Title: Arabidopsis thaliana SAR1A Small COPII coat GTPase SAR1A

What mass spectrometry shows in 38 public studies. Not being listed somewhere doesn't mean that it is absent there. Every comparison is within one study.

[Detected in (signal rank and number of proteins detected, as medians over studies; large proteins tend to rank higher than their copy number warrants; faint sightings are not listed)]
* cell suspension culture — rank 200 of 4800 (1 study)
* seed — rank 390 of 7800 (1 study)
* root — rank 580 of 4800 (7 studies, 230 to 2100)
* whole plant — rank 720 of 4800 (4 studies, 310 to 1600)
* cultured cells — rank 780 of 3500 (3 studies, 270 to 1200)
* seedling (Arabidopsis thaliana with Actinacidiphila bryophytorum) — rank 810 of 2400 (1 study)
* seedling (Arabidopsis thaliana with Actinacidiphila cocklensis) — rank 820 of 2400 (1 study)
* embryo — rank 800 of 1900 (1 study)
* seedling — rank 1200 of 4100 (10 studies, middle half 800 to 2300)
* leaf — rank 980 of 2600 (7 studies, 440 to 2900)
* shoot — rank 1500 of 5200 (4 studies, 440 to 2700)
* leaf epidermis — rank 2400 of 3700 (1 study)

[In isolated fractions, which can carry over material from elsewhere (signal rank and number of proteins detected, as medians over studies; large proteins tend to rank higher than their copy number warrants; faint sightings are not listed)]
* cell suspension culture, soluble fraction — rank 380 of 6000 (1 study)
* leaf, thylakoid membranes — rank 520 of 2000 (1 study)

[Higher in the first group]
* leaves of 28-day-old Arabidopsis thaliana plants | pNHP2 line vs wild type | 1.6-fold (n=3)
* 6-day-old Arabidopsis thaliana Col-0 seedlings | lincomycin vs untreated, in Col-0 | 1.5-fold (n=3)

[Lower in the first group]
* whole seedlings of Arabidopsis thaliana Col-0 grown 3 days in the dark | 72 h white light vs 0 h (etiolated) | 1.9-fold (n=3)
* whole seedlings of Arabidopsis thaliana Col-0 grown 3 days in the dark | 96 h white light vs 0 h (etiolated) | 1.9-fold (n=3)